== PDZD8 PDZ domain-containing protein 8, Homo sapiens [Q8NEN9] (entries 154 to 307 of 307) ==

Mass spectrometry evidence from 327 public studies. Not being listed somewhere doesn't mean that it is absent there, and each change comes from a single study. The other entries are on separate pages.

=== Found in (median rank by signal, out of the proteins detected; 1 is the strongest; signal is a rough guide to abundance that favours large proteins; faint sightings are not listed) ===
dermal fibroblasts | no. 4500 of 7200 (2 studies, 3900 to 5000)
293T cells | no. 4600 of 7600 (1 study)
T-REx-293 cells | no. 5000 of 8900 (1 study)
UT-7 cells | no. 4100 of 5900 (1 study)
GAMG cells | no. 4500 of 7000 (2 studies, 4200 to 4800)
293T cells (Homo sapiens with Severe acute respiratory syndrome coronavirus 2) | no. 4700 of 7600 (1 study)
HAP1 cells | no. 4600 of 7200 (6 studies, 1800 to 6100)
HFFF2 cells | no. 4400 of 6700 (1 study)
MCF10A cells | no. 4600 of 7400 (3 studies, 4000 to 5000)
NCI-H1975 cells | no. 4800 of 7900 (1 study)
OPM-2 cells | no. 4900 of 8100 (1 study)
metastatic pancreatic ductal adenocarcinoma tumor | no. 4500 of 7000 (1 study)
Calu-3 cells | no. 4700 of 7400 (2 studies, 4200 to 5200)
transplanted colon organoids | no. 4500 of 6700 (1 study)
HepG2 cells | no. 4900 of 8200 (6 studies, 890 to 5900)
colorectal tumor | no. 5500 of 10000 (1 study)
induced neurons | no. 4800 of 7600 (3 studies, 3400 to 4900)
Ishikawa cells | no. 4600 of 6800 (1 study)
SaOS-2 cells | no. 4700 of 7000 (1 study)
patient-derived tumoroids | no. 4500 of 6600 (1 study)
medulloblastoma | no. 5100 of 8200 (1 study)
jejunal enteroids | no. 4600 of 6700 (1 study)
Jurkat cells | no. 5200 of 8400 (3 studies, 4300 to 5300)
cultured breast cell line | no. 4700 of 6900 (1 study)
TIG-3 cells | no. 4600 of 6700 (1 study)
medulloblastoma tumor | no. 5100 of 8300 (1 study)
fibroblasts (Homo sapiens with Murine respirovirus) | no. 4900 of 7300 (1 study)
fibroblasts | no. 4900 of 7300 (3 studies, 4000 to 5300)
U-87 MG cells | no. 5100 of 7900 (2 studies, 4700 to 5500)
MCF7 and T47D cells | no. 5000 of 7400 (1 study)
HFFF2 cells (Homo sapiens with Human betaherpesvirus 5) | no. 4800 of 6800 (1 study)
SK-MEL-147 cells | no. 5200 of 8000 (1 study)
22Rv1 cells | no. 5000 of 7300 (1 study)
induced pluripotent stem cells | no. 5100 of 7800 (5 studies, 3700 to 5300)
MCF7 cells | no. 5400 of 8400 (4 studies, 4600 to 6000)
Caco-2 cells (Homo sapiens with Severe acute respiratory syndrome coronavirus 2) | no. 5000 of 7400 (1 study)
lentoid bodies | no. 5500 of 8700 (1 study)
Caco-2 cells | no. 5100 of 7400 (1 study)
LNCaP cells | no. 5200 of 7800 (2 studies, 4700 to 5800)
cholangiocytes | no. 5100 of 7500 (1 study)
mobilized peripheral blood CD34+ cells | no. 5400 of 8300 (1 study)
MM.1S cells | no. 5500 of 8300 (1 study)
hippocampal graft (Homo sapiens with Mus musculus) | no. 5200 of 7600 (1 study)
MIA PaCa-2 cells | no. 5600 of 8600 (1 study)
PANC-1 cells | no. 5600 of 8500 (2 studies, 5400 to 5800)
SK-MEL-28 cells | no. 6500 of 11000 (1 study)
lymphoma cell lines | no. 6000 of 9100 (1 study)
Mast97 cells | no. 5900 of 8700 (1 study)
LPS141 cells | no. 5700 of 8200 (1 study)
endothelial colony forming cells | no. 5800 of 8300 (1 study)
MAST109 cells | no. 5900 of 8700 (1 study)
cultured cancer cells | no. 5800 of 8300 (1 study)
head and neck squamous cell carcinoma tumor | no. 6200 of 9200 (1 study)
MDA-MB-468 cells | no. 6900 of 11000 (1 study)
NCI-H660 cells | no. 6600 of 9500 (1 study)

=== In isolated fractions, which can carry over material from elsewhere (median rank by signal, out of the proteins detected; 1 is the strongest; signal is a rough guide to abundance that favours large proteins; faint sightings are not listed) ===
HEK293T cells, REEP5-positive ER membrane vesicles | no. 180 of 3700 (1 study)
HEK293T cells, SEC61b-positive ER membrane vesicles | no. 210 of 1700 (1 study)
HCT116 cells, nucleus | no. 630 of 4700 (1 study)
HEK293T cells, lysosomes | no. 680 of 2700 (1 study)
HEK293T cells, microsomes | no. 1200 of 6400 (1 study)
A549 cells, late endosomes (Homo sapiens with Influenza A virus) | no. 1400 of 7200 (1 study)
A549 cells, early endosomes (Homo sapiens with Influenza A virus) | no. 1500 of 7400 (1 study)
angular gyrus, sarkosyl-insoluble fraction | no. 2000 of 7500 (1 study)

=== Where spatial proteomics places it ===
endoplasmic reticulum | liver, HEK293 cells, SGBS adipocytes, THP-1 cells, iNeurons, CFBE41o- cells

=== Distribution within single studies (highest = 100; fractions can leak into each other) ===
biliary tract cancer cell lines 100, kidney cancer cell lines 39, large intestine cancer cell lines 36, endometrium cancer cell lines 34, down to haematopoietic and lymphoid cancer cell lines 18
HT-29 cells 100, RKO cells 34, induced pluripotent stem cells 32
RPMI-8402 cells 100, BE-13 cells 84, PEER cells 78, TALL-104 cells 59, down to PF-382 cells 34
TT cells 100, SU.86.86 cells 71, COR-L24 cells 69, KYSE-270 cells 8
HEK293T cells 100, CAL-33 cells 69, SK-N-AS cells 49, Jurkat cells 43
MOLM-16 cells 100, NOMO-1 cells 42, K562 cells 19
fractions of HEK293T cells: REEP5-positive ER membrane vesicles 100, microsomes 12, whole 5
fractions of HEK293T cells: SEC61b-positive ER membrane vesicles 100, microsomes 23, whole 7

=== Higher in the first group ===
EBV infection (7 days) vs uninfected [primary B cells isolated from human peripheral blood and cultured]: 1.4-fold (n=3)
EBV infection (14 days) vs uninfected [primary B cells isolated from human peripheral blood and cultured]: 1.6-fold (n=3)
EBV infection (28 days) vs uninfected [primary B cells isolated from human peripheral blood and cultured]: 2.1-fold (n=3)
cortical organoids (IDMA medium) vs undifferentiated iPSCs [10-week cortical organoids differentiated from human induced pluripotent stem cells vs human induced pluripotent stem cells (UCLiOO017-A-1 line)]: 2-fold (n=3)
FBL knockdown vs scrambled control, 48 h [cultured human cells]: 1.4-fold (n=3)
neoplastic parenchyma vs histologically healthy acinar parenchyma [microdissected parenchymal regions of pancreas from pancreatic ductal adenocarcinoma patients]: 3.5-fold (n=9)
5 µM FRB44 vs untreated [patient-derived GNS166 glioma stem cells cultured as adherent neural stem cell cultures]: 1.6-fold (n=4)
narciclasine (24 h) vs DMSO [human HMC3 microglial cells]: 1.6-fold (n=3)
Ngn2-induced neurons (18 days) vs hiPSCs [human hiPSC-derived Ngn2-induced neurons vs human hiPSCs]: 2.7-fold (n=2)
day 1 vs day 0 of neuronal differentiation [H9 human embryonic stem cells differentiating into induced neurons by NGN2 induction]: 1.4-fold (n=2)
day 2 vs day 0 of neuronal differentiation [H9 human embryonic stem cells differentiating into induced neurons by NGN2 induction]: 1.3-fold (n=2)
day 4 of differentiation vs day 0 iPSCs [human Ff-I01 iPSCs differentiated into hepatocyte-like cells in 2D culture]: 1.8-fold (n=2)
day 7 of differentiation vs day 0 iPSCs [human Ff-I01 iPSCs differentiated into hepatocyte-like cells in 2D culture]: 2.5-fold (n=3)
day 9 of differentiation vs day 0 iPSCs [human Ff-I01 iPSCs differentiated into hepatocyte-like cells in 2D culture]: 2.4-fold (n=3)
day 11 of differentiation vs day 0 iPSCs [human Ff-I01 iPSCs differentiated into hepatocyte-like cells in 2D culture]: 2.8-fold (n=3); this study has 3 more such comparisons
imatinib-resistant ImR vs parental K562, both drug-free [human K562 chronic myeloid leukemia cells and their imatinib-resistant derivative ImR]: 1.4-fold (n=4)
CL1-5 cell line vs CL1-0 cell line [membrane proteins from human lung adenocarcinoma cell lines]: 2.1-fold (n=3)
STARD7 shRNA knockdown vs control shRNA [human MCF7 breast cancer cells]: 2.2-fold (n=3)
long-term estrogen-deprived (LTED) vs parental, both serum-starved and unstimulated [human MCF7 breast cancer cells]: 2-fold (n=3)
long-term estrogen-deprived (LTED) cells in their own estrogen-free medium vs parental cells in normal medium [human MCF7 breast cancer cells]: 2-fold (n=3)
PC3 prostate cancer cells vs benign RWPE-1 cells, both in MEM [human PC3 prostate cancer cells vs human RWPE-1 benign prostate epithelial cells]: 2.2-fold (n=3)
day 3 vs day 0 of neuronal induction, 2D culture [human ReNcell neural stem cells differentiated into neurons]: 1.6-fold (n=2)
day 8 vs day 0 of neuronal induction, 2D culture [human ReNcell neural stem cells differentiated into neurons]: 2.2-fold (n=2)
day 18 vs day 0 of neuronal induction, 2D culture [human ReNcell neural stem cells differentiated into neurons]: 2.5-fold (n=2)
palbociclib 6 days vs 2 days [human RPE1 cells arrested in G1 with palbociclib]: 1.6-fold (n=3)
differentiated vs undifferentiated, wild type [human SH-SY5Y neuroblastoma cells]: 1.9-fold (n=3)
differentiation for 10 days vs undifferentiated, wild type [human SH-SY5Y neuroblastoma cells]: 1.6-fold (n=3)

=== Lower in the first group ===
Torin vs DMSO [cultured human cells (FamC set)]: 1.3-fold (n=4)
MG132 vs DMSO in complete medium [human HEK293T cells]: 1.8-fold (n=4)
MG132 vs DMSO in cysteine-free medium [human HEK293T cells]: 1.8-fold (n=4)
apical-out suspension culture vs Matrigel culture, both in differentiation medium for 6 days [human jejunal enteroids derived from adult stem cells]: 2.2-fold (n=4)
hepatocellular carcinoma vs intrahepatic cholangiocarcinoma on normal liver [fresh-frozen tumour tissue from patients with liver or bile duct cancers]: 2.9-fold (n=6)
radioresistant vs parental (radiosensitive) [human MDA-MB-231 triple-negative breast cancer cells]: 1.9-fold (n=3)
high-grade serous carcinoma vs endometrioid carcinoma [freshly frozen ovarian tumour tissue from patients]: 3.7-fold (n=10)
STAU1 knockdown vs control [human RD embryonal rhabdomyosarcoma cells]: 2-fold (n=3)
H2O2 (20 min) vs untreated [chromatin fraction of human U2OS cells]: 2.1-fold (n=4)
H2O2 (60 min) vs untreated [chromatin fraction of human U2OS cells]: 1.5-fold (n=4)

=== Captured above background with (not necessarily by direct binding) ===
HA lysosome IP vs FLAG control IP, both mepazine-treated [lysosome immunoprecipitates (LysoIP, HA-tagged) from patient-derived glioblastoma stem-like cells vs FLAG-tag control immunoprecipitates from patient-derived glioblastoma stem-like cells]: quantified only in HA mepazine (n=4)
anti-PDZD8 immunoprecipitation vs no-antibody control [immunoprecipitates from DSP-crosslinked human HCT116 cells]: quantified only in PDZD8 IP (n=3)
anti-Protrudin immunoprecipitation vs no-antibody control [immunoprecipitates from DSP-crosslinked human HCT116 cells]: quantified only in Protrudin IP (n=3)
YAP1 antibody IP in parental cells vs YAP1 antibody IP in YAP1 knockout cells [endogenous immunopurifications from human HEK293A cells]: 2.4-fold (n=3)
FLAG-SCRIB pull-down vs control pull-down [anti-FLAG pull-downs from human HEK293T cells]: 200-fold (n=9)
lysosomal APEX2 (LAMP1) vs cytosolic APEX2 (NES) [streptavidin pull-downs of APEX2-biotinylated proteins from human HEK293T cells]: 2.9-fold (n=3)
late endosome/lysosome APEX2 (LAMTOR1) vs cytosolic APEX2 (NES) [streptavidin pull-downs of APEX2-biotinylated proteins from human HEK293T cells]: 2.2-fold (n=3)
ER-tag anti-HA IP vs control-tag IP [human HEK293T cells expressing EMC3-mScarlet epitope-tag constructs]: quantified only in ER IP (n=3)
HILPDA-TurboID pull-down vs NES-TurboID pull-down [streptavidin pull-downs from human RCC4 clear cell renal carcinoma cells expressing TurboID fusions]: quantified only in HILPDA bait (n=2)
anti-TBC1D4 pull-down (basal) vs control IgG [anti-TBC1D4 immunoprecipitates from human skeletal muscle]: quantified only in Basal (n=4)
NS2A BioID vs negative control [BioID proximity-labelled proteins from human T-REx HEK293 cells]: 13-fold (n=3)
NS2B BioID vs negative control [BioID proximity-labelled proteins from human T-REx HEK293 cells]: 9.1-fold (n=4)
NS4A BioID vs negative control [BioID proximity-labelled proteins from human T-REx HEK293 cells]: 23-fold (n=4)
NS4B BioID vs negative control [BioID proximity-labelled proteins from human T-REx HEK293 cells]: 13-fold (n=4)
APEX2-ULK1-K46I vs APEX2 alone, both tethered to mitochondria [APEX2 proximity-labelling streptavidin pull-downs from human U2OS Flp-In T-REx cells expressing mitochondria-anchored FRB-FIS1]: 3.8-fold (n=3)

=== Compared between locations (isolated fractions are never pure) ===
membrane/organelle fraction vs cytosol, resting cells [Homo sapiens CD4+ T cells]: 2.4-fold higher (n=3)
foreskin fibroblasts vs HS980 embryonic stem cells [Homo sapiens]: 1.5-fold higher (n=3)
microsomes vs cell lysate [human HEK293T cells expressing cleavable epitope-tagged REEP5]: 2.1-fold higher (n=3)
microsomes vs cell lysate [human HEK293T cells expressing cleavable epitope-tagged SEC61b]: 2.7-fold higher (n=3)
HT-29 cells vs iPSCs [Homo sapiens]: 3.1-fold higher (n=3)
liver sinusoidal endothelial cells vs hepatocytes [Homo sapiens]: 7.6-fold lower (n=3)
nucleus vs whole cell input [human neural stem cells]: 1.8-fold lower (n=4)
nucleus vs cytosol [human neural stem cells]: 2-fold lower (n=4)

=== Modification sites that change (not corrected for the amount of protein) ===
S1106 phosphorylation (Q8NEN9): okadaic acid vs untreated [human retinal pigment epithelial cells]: 3.5-fold higher (n=3)
S496 phosphorylation (Q8NEN9): USP7 inhibitor (4 h) vs untreated [human retinal pigment epithelial cells]: 1.7-fold higher (n=2)
S496 phosphorylation (Q8NEN9): okadaic acid vs untreated [human retinal pigment epithelial cells]: 4.6-fold higher (n=3)
S517 and/or S521 phosphorylation (Q8NEN9): okadaic acid vs untreated [human retinal pigment epithelial cells]: 3.5-fold higher (n=3)
S521 phosphorylation (Q8NEN9): monkeypox virus infection (24 h) vs mock [human foreskin fibroblast HFF-1 cells]: quantified only in MPXV 24 h (n=5)
S521 phosphorylation (Q8NEN9): cisplatin for 24 h vs untreated, V5 control cells [human OVCAR5 ovarian cancer cells]: 1.5-fold lower (n=4)
S521 phosphorylation (Q8NEN9): 2 µM rosiglitazone vs solvent control [differentiated human SGBS adipocytes at day 12]: 2.5-fold lower (n=4)
S521 phosphorylation (Q8NEN9): differentiated adipocytes (solvent) vs preadipocytes [differentiated human SGBS adipocytes at day 12 vs human SGBS preadipocytes]: quantified only in solvent (n=4)
S538 phosphorylation (Q8NEN9): glucagon vs vehicle [human hepatocellular carcinoma cells, phosphopeptide-enriched]: 1.6-fold lower (n=4)
S538 phosphorylation (Q8NEN9): brigatinib (2.5 µM, 24 h) vs untreated [human OVCAR-8 ovarian cancer cells]: 1.5-fold higher (n=3)
S957 phosphorylation (Q8NEN9): 10% serum (10 min) vs untreated [human DLD-1 cells]: 6.6-fold higher (n=4)
S957 phosphorylation (Q8NEN9): 10% serum (10 min) vs untreated [human HepG2 cells]: 29-fold higher (n=4)
S957 phosphorylation (Q8NEN9): 10% serum (10 min) vs untreated [human ML-1 cells]: 45-fold higher (n=4)
S967 phosphorylation (Q8NEN9): 10% serum (10 min) vs untreated [human BT-474 cells]: 7.6-fold lower (n=4)
S967 phosphorylation (Q8NEN9): 10% serum (10 min) vs untreated [human cardiac myocytes (HCM) in culture]: 42-fold lower (n=4)
S967 phosphorylation (Q8NEN9): 10% serum (10 min) vs untreated [human DLD-1 cells]: 3.8-fold lower (n=4)
S967 phosphorylation (Q8NEN9): 10% serum (10 min) vs untreated [human HaCaT cells]: 6.2-fold lower (n=4)
S967 phosphorylation (Q8NEN9): 10% serum (10 min) vs untreated [human ML-1 cells]: 5.5-fold lower (n=4)
S975 phosphorylation (Q8NEN9): DYRK1A(WT)-SFB overexpression vs parental [human RPE-1 retinal pigment epithelial cells]: 1.6-fold higher (n=4)
S975 phosphorylation (Q8NEN9): kinase-dead DYRK1A(K188R)-SFB vs wild-type DYRK1A-SFB overexpression [human RPE-1 retinal pigment epithelial cells]: 1.5-fold lower (n=4)
S980 phosphorylation (Q8NEN9): DYRK1A(WT)-SFB overexpression vs parental [human RPE-1 retinal pigment epithelial cells]: 1.7-fold higher (n=4)
S980 phosphorylation (Q8NEN9): kinase-dead DYRK1A(K188R)-SFB vs wild-type DYRK1A-SFB overexpression [human RPE-1 retinal pigment epithelial cells]: 1.5-fold lower (n=4)